Title: Human plasma metabolites in gestational diabetes compared with healthy pregnancy

Blood plasma was collected from pregnant women in the Middle East during the second and third trimesters. Women with gestational diabetes mellitus, a glucose intolerance that first appears in pregnancy and usually resolves after delivery, were compared with pregnant women whose blood glucose was normal. Small molecules were extracted with methanol and measured by reversed-phase liquid chromatography with trapped ion mobility time-of-flight mass spectrometry in positive ion mode.

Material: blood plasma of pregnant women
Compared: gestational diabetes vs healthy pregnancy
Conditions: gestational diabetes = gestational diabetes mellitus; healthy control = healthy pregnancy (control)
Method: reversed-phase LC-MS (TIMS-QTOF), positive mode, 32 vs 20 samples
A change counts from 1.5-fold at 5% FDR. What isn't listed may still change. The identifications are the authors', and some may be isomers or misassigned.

Of 103 compounds tested, 5 were higher and none lower in “gestational diabetes” than in “healthy control”.

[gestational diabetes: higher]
Valine: 2.2×, 30/32 agree, q=0.0001; Normetanephrine: 1.9×, 29/31 agree, q=0.0003; Leucine: 1.9×, 31/32 agree, q=0.0003; Alloisoleucine: 1.8×, 29/32 agree, q=0.001; 5-Methylcytidine: 1.6×, 18/23 agree, q=0.04.

Valine, leucine and alloisoleucine are all higher in gestational diabetes. Raised branched-chain amino acids in blood are a well-known feature of insulin resistance, and alloisoleucine may partly be isoleucine that was not separated from it. Normetanephrine, a breakdown product of noradrenaline, is also higher, and some women with gestational diabetes may have been on glucose-lowering treatment when sampled.